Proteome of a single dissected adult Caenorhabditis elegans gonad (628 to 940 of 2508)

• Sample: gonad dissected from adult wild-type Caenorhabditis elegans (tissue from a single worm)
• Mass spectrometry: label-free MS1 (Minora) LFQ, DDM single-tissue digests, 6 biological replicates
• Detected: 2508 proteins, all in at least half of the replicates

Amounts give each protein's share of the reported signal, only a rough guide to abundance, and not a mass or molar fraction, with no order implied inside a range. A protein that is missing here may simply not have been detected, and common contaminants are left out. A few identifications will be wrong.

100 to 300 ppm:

| Gene | Accession | Protein |
| --- | --- | --- |
| abcf-3 | Q20306 | ABC transporter, class F |
| acbp-3 | Q20507 | Acyl-CoA-binding protein homolog 3 |
| acin-1 | P91156 | ACINus (Mammalian Apoptotic Chromatin condensation Inducer in the Nucleus) homolog |
| acly-2 | P90731 | ATP-citrate synthase |
| adah-1 | H2KYI5 | A_deaminase domain-containing protein |
| adh-5 | Q17335 | Alcohol dehydrogenase class-3 |
| adr-1 | Q9U3D6 | A-to-I RNA editing regulator adr-1 |
| adsl-1 | Q21774 | Adenylosuccinate lyase |
| alh-3 | G5ECV9 | 10-formyltetrahydrofolate dehydrogenase |
| alx-1 | P34552 | Apoptosis-linked gene 2-interacting protein X 1 |
| ani-2 | Q09994 | Anillin-like protein 2 |
| app-1 | O44750 | Xaa-Pro aminopeptidase app-1 |
| aprt-1 | P91455 | Adenine phosphoribosyltransferase |
| arf-3 | G5EFK4 | ADP-ribosylation factor |
| asp-3 | P55956 | Aspartic protease 3 |
| asp-4 | Q21966 | Aspartic protease 4 |
| asp-6 | O01530 | Aspartic protease 6 |
| atx-2 | G5ED29 | Ataxin-2 homolog |
| B0250.5 | Q9XTI0 | Probable 3-hydroxyisobutyrate dehydrogenase, mitochondrial |
| C02B10.4 | O44444 | RRM domain-containing protein |
| C02D5.4 | D7SFI3 | Glutathione S-transferase omega |
| C05C10.3 | Q09450 | Probable succinyl-CoA:3-ketoacid coenzyme A transferase, mitochondrial |
| C05D11.1 | P48053 | Uncharacterized protein C05D11.1 |
| C06A6.4 | Q5WRS4 | N-acyl-aliphatic-L-amino acid amidohydrolase |
| C08F8.9 | Q7YX96 | Uncharacterized protein |
| C11D2.7 | Q8MXH7 | PUA domain-containing protein |
| C14F11.4 | B3WFT8 | AIP3 domain-containing protein |
| C16A3.5 | Q18036 | NADH dehydrogenase [ubiquinone] 1 beta subcomplex subunit 9 |
| C16C10.8 | Q09464 | Uncharacterized protein C16C10.8 |
| C18E9.4 | Q18095 | NADH dehydrogenase [ubiquinone] 1 beta subcomplex subunit 3 |
| C27B7.5 | Q18244 | CCHC-type domain-containing protein |
| C29F7.3 | O17622 | UMP-CMP kinase 1 |
| C34C12.8 | Q18421 | GrpE protein homolog, mitochondrial |
| C36A4.4 | Q18493 | Probable UDP-N-acetylglucosamine pyrophosphorylase |
| C37C3.2 | Q22918 | Eukaryotic translation initiation factor 5 |
| C37H5.5 | P91136 | Nucleolar complex protein 3 homolog |
| C48B6.2 | O01513 | U3 small nucleolar ribonucleoprotein protein imp3 |
| C49H3.3 | Q9GYQ6 | UPF0642 protein YBL028C |
| C53H9.2 | O01826 | CP-type G domain-containing protein |
| cap-1 | P34685 | F-actin-capping protein subunit alpha |
| cat-4 | Q19980 | GTP cyclohydrolase 1 |
| cbl-1 | O02215 | cystathionine gamma-lyase |
| CELE_D2030.3 | P90790 | Fanconi anemia group I protein |
| CELE_F20G2.2 | Q93545 | DeHydrogenases, Short chain |
| CELE_F21D5.1 | Q19680 | Phosphoacetylglucosamine mutase |
| CELE_F21D5.7 | G5EE80 | Signal recognition particle 54 kDa protein |
| CELE_F27C1.6 | P91280 | Small-subunit processome |
| CELE_F45H10.2 | O45525 | Cytochrome b-c1 complex subunit 8 |
| CELE_F45H10.3 | O02267 | NADH dehydrogenase [ubiquinone] 1 alpha subcomplex subunit 7 |
| CELE_F53F1.2 | P91997 | Aldo_ket_red domain-containing protein |
| CELE_F55F10.1 | L8E6W9 | Midasin |
| CELE_K05C4.5 | Q9XUU8 | WD_REPEATS_REGION domain-containing protein |
| CELE_M142.5 | A0A486WUL5 | AD domain-containing protein |
| CELE_R02F2.7 | Q21649 | Myb-binding protein 1A-like protein |
| CELE_R05H5.3 | Q21763 | Thioredoxin domain-containing protein |
| CELE_R06C1.4 | O62337 | RRM domain-containing protein |
| CELE_R151.2 | Q6AHR3 | ribose-phosphate diphosphokinase |
| CELE_T01B7.5 | Q22046 | Sas10 domain-containing protein |
| CELE_T06E6.1 | O45757 | WD repeat-containing protein 74 |
| CELE_VF13D12L.3 | G5EDW8 | Malate dehydrogenase |
| CELE_W07E6.2 | Q9TYV3 | NLE domain-containing protein |
| CELE_W10C8.5 | O45011 | arginine kinase |
| CELE_Y39G8B.1 | Q9NAI5 | Aldo_ket_red domain-containing protein |
| CELE_Y41C4A.9 | Q9U2I4 | Digestive organ expansion factor homolog |
| CELE_Y41D4B.11 | Q95Y11 | DUF1014-domain-containing protein |
| CELE_Y45F10D.7 | O62477 | WD_REPEATS_REGION domain-containing protein |
| CELE_Y47G6A.22 | Q8MXS8 | DeHydrogenases, Short chain |
| CELE_Y51H1A.3 | Q9XWJ5 | NADH dehydrogenase [ubiquinone] 1 beta subcomplex subunit 8, mitochondrial |
| CELE_Y54E5A.5 | Q9XWK2 | Polysaccharide biosynthesis domain-containing protein |
| CELE_Y54F10AM.5 | Q9BL03 | NADH dehydrogenase [ubiquinone] 1 alpha subcomplex subunit 8 |
| CELE_Y56A3A.19 | Q9U241 | Acyl carrier protein |
| CELE_Y57A10A.27 | Q9U210 | Armadillo repeat-containing protein 4 |
| CELE_Y61A9LA.10 | Q9N306 | Bms1-type G domain-containing protein |
| CELE_Y63D3A.7 | Q9XWG2 | NADH dehydrogenase [ubiquinone] 1 alpha subcomplex subunit 2 |
| CELE_Y71H10B.1 | Q95X21 | Cytosolic purine 5'-nucleotidase |
| CELE_Y71H2AM.4 | Q9BL33 | NADH dehydrogenase [ubiquinone] 1 subunit C2 |
| CELE_Y94H6A.5 | Q688Z3 | RNA helicase |
| CELE_ZK1320.9 | Q09657 | Acetyl-CoA hydrolase |
| CELE_ZK792.5 | Q23591 | Nucleolar protein 9 |
| CELE_ZK809.3 | Q23597 | NADH dehydrogenase [ubiquinone] 1 beta subcomplex subunit 6 |
| cey-1 | O62213 | CSD domain-containing protein |
| cisd-1 | A7LPG5 | CDGSH iron-sulfur domain-containing protein 2 homologue |
| clik-1 | Q23050 | CaLponIn-liKe proteins |
| cnx-1 | P34652 | Calnexin |
| copb-1 | Q9TYL9 | Coatomer subunit beta |
| cox-7c | O18687 | Cytochrome c oxidase polypeptide VIIc |
| cpt-2 | G5ECS9 | Calponin-homology (CH) domain-containing protein |
| cra-1 | Q21986 | N-terminal acetyltransferase B complex subunit NAA25 homolog |
| ctc-2 | P24894 | Cytochrome c oxidase subunit 2 |
| cyn-1 | P52009 | Peptidyl-prolyl cis-trans isomerase 1 |
| cysl-2 | O45679 | Bifunctional L-3-cyanoalanine synthase/cysteine synthase |
| cytb-5.2 | O01816 | Cytochrome b5 heme-binding domain-containing protein |
| daf-22 | G5EDP2 | Non-specific lipid-transfer protein-like 2 |
| ddp-1 | Q9N408 | Mitochondrial import inner membrane translocase subunit Tim8 |
| ddx-10 | Q9N478 | ATP-dependent RNA helicase |
| ddx-15 | Q20875 | Pre-mRNA-splicing factor ATP-dependent RNA helicase ddx-15 |
| ddx-52 | Q21736 | ATP-dependent RNA helicase |
| dhs-12 | G5EG13 | DeHydrogenases, Short chain |
| dhs-14 | Q9N5G3 | DeHydrogenases, Short chain |
| dhs-25 | Q19246 | DeHydrogenases, Short chain |
| dhs-6 | Q09979 | SCP2 domain-containing protein |
| dnj-13 | Q20774 | J domain-containing protein |
| dnj-19 | O16303 | DNaJ domain (Prokaryotic heat shock protein) |
| dpf-5 | Q9TYX1 | acylaminoacyl-peptidase |
| dpt-1 | G5ECW7 | Dipeptidyl peptidase 3 |
| dpyd-1 | Q18164 | Dihydropyrimidine dehydrogenase [NADP(+)] |
| dss-1 | Q95Y72 | Probable 26S proteasome complex subunit dss-1 |
| E02H1.1 | Q09522 | Probable dimethyladenosine transferase |
| ech-5 | O45106 | Enoyl-CoA Hydratase |
| eel-1 | U4PBY0 | HECT-type E3 ubiquitin transferase |
| eif-1.a | Q9TXU7 | Eukaryotic translation initiation factor 4C |
| eif-2beta | Q21230 | Eukaryotic translation initiation factor 2 subunit 2 |
| eif-3.F | Q18967 | Eukaryotic translation initiation factor 3 subunit F |
| emg-1 | Q9XX15 | Ribosomal RNA small subunit methyltransferase nep-1 |
| F09B12.3 | O62146 | Putative phospholipase B-like 2 |
| F09E5.3 | Q19264 | Putative deoxyribose-phosphate aldolase |
| F26H9.5 | P91856 | Probable phosphoserine aminotransferase |
| F27D4.4 | Q93618 | Zinc finger CCCH domain-containing protein 15 homolog |
| F44E2.8 | P34438 | Uncharacterized protein F44E2.8 |
| F55F8.3 | P91341 | Periodic tryptophan protein 2 homolog |
| far-6 | Q9XUB7 | Fatty Acid/Retinol binding protein |
| fat-2 | G5EGA5 | Delta(12) fatty acid desaturase fat-2 |
| fkb-1 | Q20107 | peptidylprolyl isomerase |
| fubl-1 | Q17936 | K Homology domain-containing protein |
| gale-1 | Q564Q1 | UDP-glucose 4-epimerase |
| gas-1 | Q93873 | Probable NADH dehydrogenase [ubiquinone] iron-sulfur protein 2, mitochondrial |
| gcst-1 | Q22968 | Aminomethyltransferase |
| gldi-11 | Q23525 | SURF6 homolog gldi-11 |
| glh-3 | O01836 | ATP-dependent RNA helicase glh-3 |
| gmps-1 | Q09580 | Probable GMP synthase [glutamine-hydrolyzing] |
| got-1.2 | Q22067 | Aspartate aminotransferase, cytoplasmic |
| gspd-1 | Q27464 | Glucose-6-phosphate 1-dehydrogenase |
| gst-1 | P10299 | Glutathione S-transferase P |
| gst-26 | Q9NAB4 | Glutathione S-Transferase |
| gst-7 | P91253 | Probable glutathione S-transferase 7 |
| hacl-1 | Q17474 | 2-HydroxyAcyl-CoA Lyase 1 |
| hadb-1 | P34255 | Probable 3-ketoacyl-CoA thiolase |
| hecd-1 | V6CLA2 | E3 ubiquitin-protein ligase hecd-1 |
| hil-4 | O17536 | Histone H1.4 |
| him-3 | G5EBG0 | HORMA domain-containing protein |
| hsp-75 | Q2L6Y6 | HATPase_c domain-containing protein |
| htp-1 | Q20305 | HORMA domain-containing protein |
| ife-1 | O45551 | Eukaryotic translation initiation factor 4E-1 |
| ife-3 | O61955 | Eukaryotic translation initiation factor 4E-3 |
| ima-2 | P91276 | Importin subunit alpha-2 |
| imph-1 | K8FE02 | IMP Homolog |
| ldh-1 | Q27888 | L-lactate dehydrogenase |
| ldp-1 | Q9GZE9 | Lipid droplet localized protein |
| lec-10 | G5EBV4 | Galectin |
| lec-2 | Q20684 | Galectin |
| lec-8 | Q09610 | Probable galaptin lec-8 |
| let-418 | G5EBZ4 | Protein let-418 |
| let-630 | Q9N584 | Protein PTCD3 homolog, mitochondrial |
| let-767 | Q09517 | Very-long-chain 3-oxooacyl-coA reductase let-767 |
| lin-53 | P90916 | Probable histone-binding protein lin-53 |
| lonp-1 | O44952 | Lon protease homolog, mitochondrial |
| lpd-5 | Q9N4L8 | NADH dehydrogenase [ubiquinone] iron-sulfur protein 4, mitochondrial |
| ltah-1.2 | O44183 | Leuk-A4-hydro_C domain-containing protein |
| mac-1 | Q9NAG4 | Protein mac-1 |
| maoc-1 | Q19058 | MAO-C-like dehydratase domain |
| math-33 | Q7JKC3 | Ubiquitin carboxyl-terminal hydrolase 7 |
| mca-3 | Q95XP5 | Calcium-transporting ATPase |
| mlc-3 | P53014 | Myosin, essential light chain |
| mma-1 | Q17974 | Leucine-rich PPR motif-containing protein, mitochondrial |
| morc-1 | Q23243 | ATPase morc-1 |
| mrpl-12 | O18180 | Mitochondrial Ribosomal Protein, Large |
| mrpl-44 | P34384 | Large ribosomal subunit protein mL44 |
| mrps-15 | Q9NAP9 | Small ribosomal subunit protein uS15m |
| mrps-22 | Q9U3Q0 | Mitochondrial Ribosomal Protein, Small |
| mrps-30 | O61818 | Mitochondrial Ribosomal Protein, Small |
| mthf-1 | Q17693 | Probable methylenetetrahydrofolate reductase (NADPH) |
| mtss-1 | P34496 | Single-stranded DNA-binding protein, mitochondrial |
| ndua-12 | Q9N2W7 | Probable NADH dehydrogenase [ubiquinone] 1 alpha subcomplex subunit 12 |
| nduf-7 | Q94360 | Probable NADH dehydrogenase [ubiquinone] iron-sulfur protein 7, mitochondrial |
| nfs-1 | O61741 | cysteine desulfurase |
| nkb-1 | Q93235 | Sodium/potassium-transporting ATPase subunit beta-1 |
| nol-10 | Q19974 | NUC153 domain-containing protein |
| nol-16 | Q94402 | Nucleolar protein 16 |
| nova-1 | A0A4V0ILI5 | KH domain-containing protein |
| npp-1 | Q9U3B9 | Nup54 domain-containing protein |
| npp-11 | O01576 | Nuclear Pore complex Protein |
| npp-13 | Q9BKT9 | Nuclear pore protein |
| npp-15 | P34343 | Nuclear pore complex protein 15 |
| npp-16 | Q7K6X4 | Nuclear pore complex protein npp-16 |
| npp-6 | Q8T8M4 | Nuclear Pore complex Protein |
| npp-7 | P91457 | Nuclear Pore complex Protein |
| nsun-2 | Q9BL15 | tRNA (cytosine(34)-C(5))-methyltransferase |
| nud-1 | G5EE74 | CS domain-containing protein |
| nxf-1 | Q9XVS7 | Nuclear RNA export factor 1 |
| ogdh-2 | Q23629 | Probable 2-oxoadipate dehydrogenase complex component E1 homolog |
| ostd-1 | P91390 | Dolichyl-diphosphooligosaccharide--protein glycosyltransferase subunit 2 |
| pas-2 | Q27488 | Proteasome subunit alpha type-2 |
| pbs-3 | Q23237 | Proteasome subunit beta type-3 |
| pcca-1 | Q19842 | Propionyl-CoA carboxylase alpha chain, mitochondrial |
| pccb-1 | Q20676 | Propionyl Coenzyme A Carboxylase Beta subunit |
| pck-1 | O44906 | phosphoenolpyruvate carboxykinase (GTP) |
| pcn-1 | O02115 | Proliferating cell nuclear antigen |
| perm-2 | O44145 | PERMeable eggshell |
| pfd-5 | Q21993 | Probable prefoldin subunit 5 |
| pfn-2 | Q20025 | Profilin-2 |
| pid-3 | O76616 | Protein pid-3 |
| plin-1 | A8WHP8 | Perilipin-1 homolog |
| pqn-52 | G4SL51 | Prion-like-(Q/N-rich)-domain-bearing protein |
| pqn-53 | Q21793 | Prion-like-(Q/N-rich)-domain-bearing protein |
| prg-1 | P90786 | Piwi-like protein |
| pro-1 | Q22006 | Pre-rRNA-processing protein pro-1 |
| pro-2 | O17580 | Nucleolar complex protein 2 homolog |
| pro-3 | Q9NEU2 | Protein SDA1 homolog |
| prp-21 | G5ECL3 | Pre-RNA processing 21 |
| prp-6 | Q9GRZ2 | Pre-mRNA-processing factor 6 |
| prp-9 | Q22469 | Matrin-type domain-containing protein |
| psme-3 | Q95PZ7 | ProteaSoME activator subunit |
| pyk-2 | Q23539 | Pyruvate kinase |
| rab-11.1 | O01803 | Ras-related protein rab-11.1 |
| rab-7 | Q23146 | RAB family |
| ran-2 | P34342 | Ran GTPase-activating protein 2 |
| rnr-1 | Q03604 | Ribonucleoside-diphosphate reductase large subunit |
| rop-1 | Q27274 | RNA-binding protein RO60 |
| rpac-40 | Q9UAY9 | RPOLD domain-containing protein |
| rpb-2 | Q10578 | DNA-directed RNA polymerase II subunit RPB2 |
| rpb-5 | Q9N5K2 | DNA-directed RNA polymerases I, II, and III subunit RPABC1 |
| rpb-8 | Q19826 | Probable DNA-directed RNA polymerases I, II, and III subunit RPABC3 |
| rpc-1 | Q18566 | DNA-directed RNA polymerase subunit |
| rpl-23A.1 | P48162 | Large ribosomal subunit protein uL23A |
| rpoa-2 | Q27493 | DNA-directed RNA polymerase I subunit RPA2 homolog |
| rpoa-49 | Q95X83 | RNA POlymerase I (A) subunit |
| sacy-1 | Q9N5K1 | RNA helicase |
| sams-4 | P50306 | Probable S-adenosylmethionine synthase 4 |
| sart-3 | Q17430 | Spliceosome associated factor 3, U4/U6 recycling protein |
| scpl-4 | Q22647 | Mitochondrial import inner membrane translocase subunit TIM50 |
| sdhb-1 | Q09545 | Succinate dehydrogenase [ubiquinone] iron-sulfur subunit, mitochondrial |
| sec-61.b | Q95XS2 | Protein transport protein Sec61 subunit beta |
| sftb-1 | G5EEQ8 | SF3b1 domain-containing protein |
| skr-1 | G5ECU1 | Skp1-related protein |
| smc-3 | B2FDA8 | Structural maintenance of chromosomes protein 3 |
| snr-2 | P91918 | Probable small nuclear ribonucleoprotein-associated protein B |
| snr-6 | Q9XTU6 | Probable small nuclear ribonucleoprotein E |
| snx-3 | Q9XW41 | PX domain-containing protein |
| sod-2 | P31161 | Superoxide dismutase [Mn] 1, mitochondrial |
| spat-2 | A0A1I6CM95 | Suppressor of PAr-Two defect |
| spt-16 | Q9N5R9 | FACT complex subunit spt-16 |
| spt-5 | Q21338 | Transcription elongation factor SPT5 |
| sqv-4 | Q19905 | UDP-glucose 6-dehydrogenase |
| srpa-68 | Q20822 | Signal recognition particle subunit SRP68 |
| stl-1 | H2FLJ1 | Stomatin-like protein stl-1 |
| suca-1 | P53588 | Succinate--CoA ligase [ADP-forming] subunit beta, mitochondrial |
| T19H12.2 | O01615 | Acidic leucine-rich nuclear phosphoprotein 32-related protein 2 |
| T20B12.3 | P41843 | Uncharacterized protein T20B12.3 |
| T22D1.3 | Q9GZH3 | Inosine-5'-monophosphate dehydrogenase |
| T27F2.1 | Q22836 | Uncharacterized protein T27F2.1 |
| tcer-1 | Q95PX7 | WW domain-containing protein |
| teg-4 | O44985 | CPSF_A domain-containing protein |
| tin-13 | O45319 | Mitochondrial import inner membrane translocase subunit tim-13 |
| tofu-6 | Q09293 | Embryonic developmental protein tofu-6 |
| tomm-20 | Q19766 | Mitochondrial import receptor subunit TOM20 homolog |
| tomm-22 | O17287 | Mitochondrial import receptor subunit TOM22 homolog |
| trap-1 | Q95XT5 | Translocon-associated protein subunit alpha |
| trap-4 | Q9U238 | Translocon-associated protein subunit delta |
| tspo-1 | C7FZU5 | TranSlocator PrOtein homolog |
| txl-1 | G5EES9 | ThioredoXin-Like |
| ubc-13 | Q95XX0 | Ubiquitin-conjugating enzyme E2 13 |
| umps-1 | G5EDZ2 | Uridine 5'-monophosphate synthase |
| unc-116 | P34540 | Kinesin heavy chain |
| unc-132 | O01619 | AAA_28 domain-containing protein |
| unc-15 | P10567 | Paramyosin |
| upb-1 | Q19437 | CN hydrolase domain-containing protein |
| usp-5 | A0A8D9I6U5 | Ubiquitin carboxyl-terminal hydrolase |
| vha-11 | Q9XXU9 | V-type proton ATPase subunit C |
| vha-8 | Q95X44 | V-type proton ATPase subunit E |
| wah-1 | Q9U229 | Worm AIF (Apoptosis inducing factor) Homolog |
| wars-1 | G5EDY2 | tryptophan--tRNA ligase |
| wdr-46 | Q19873 | WD repeat-containing protein 46 |
| Y92H12BR.3 | Q9BPN8 | Uncharacterized protein Y92H12BR.3 |
| yars-1 | G5ED95 | Tyrosine--tRNA ligase |
| zfr-1 | E9RKC7 | DZF domain-containing protein |
| ZK1127.4 | Q23402 | Protein BCCIP homolog |
| ZK795.3 | O62518 | Brix domain-containing protein ZK795.3 |

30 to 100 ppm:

| Gene | Protein id | Description |
| --- | --- | --- |
| ampd-1 | A0A2C9C377 | AMP deaminase |
| asp-5 | O01532 | Peptidase A1 domain-containing protein |
| C34B2.8 | O44955 | NADH dehydrogenase [ubiquinone] 1 alpha subcomplex subunit 13 |
| C39D10.7 | Q18529 | Chitin-binding type-2 domain-containing protein |
| cec-5 | Q19973 | Chromo domain-containing protein |
| CELE_T02H6.1 | A9D0C6 | WD_REPEATS_REGION domain-containing protein |
| CELE_ZK550.3 | O62512 | Peptidase_M3 domain-containing protein |
| chdp-1 | P91027 | Calponin homology domain-containing protein |
| cox-5b | P90849 | Cytochrome OXidase assembly protein |
| cpr-4 | P43508 | Cathepsin B-like cysteine proteinase 4 |
| ctl-2 | Q27487 | Peroxisomal catalase 1 |
| emc-1 | H2L0C0 | ER membrane protein complex subunit 1 |
| F40A3.3 | O16264 | Phosphatidylethanolamine-binding protein homolog F40A3.3 |
| frm-1 | G5EEG8 | Moesin/ezrin/radixin homolog 1 |
| gpdh-2 | P34517 | Probable glycerol-3-phosphate dehydrogenase 2 |
| gta-1 | Q21217 | Probable 4-aminobutyrate aminotransferase, mitochondrial |
| krr-1 | O16311 | KRR1 small subunit processome component |
| lsm-3 | Q9U1W8 | U6 snRNA-associated Sm-like protein LSm3 |
| mcm-3 | Q9XVR7 | DNA replication licensing factor MCM3 |
| mig-6 | O76840 | Papilin |
| mrps-27 | G5ECC9 | Ig-like domain-containing protein |
| mrps-31 | Q09261 | Small ribosomal subunit protein mS31 |
| nduf-2.2 | Q22800 | Complex I-49kD |
| nuo-1 | Q17880 | NADH dehydrogenase [ubiquinone] flavoprotein 1, mitochondrial |
| pfd-3 | O18054 | Probable prefoldin subunit 3 |
| rab-5 | P91857 | RAB family |
| ran-4 | Q21735 | Probable nuclear transport factor 2 |
| rbm-26 | A0A2K5ATS7 | C3H1-type domain-containing protein |
| sftb-2 | O16997 | PSP domain-containing protein |
| stt-3 | P46975 | Dolichyl-diphosphooligosaccharide--protein glycosyltransferase subunit stt-3 |
| sun-1 | Q20924 | Sun domain-containing protein 1 |
| syf-3 | A9D4S6 | SYF pre-mRNA splicing factor homolog |
| tppp-1 | P91127 | Tubulin polymerization-promoting protein homolog |
| uaf-2 | Q9U2U0 | U2AF splicing factor |
| xpo-1 | Q23089 | Importin N-terminal domain-containing protein |
| ZK1307.1 | Q09359 | Uncharacterized protein ZK1307.1 |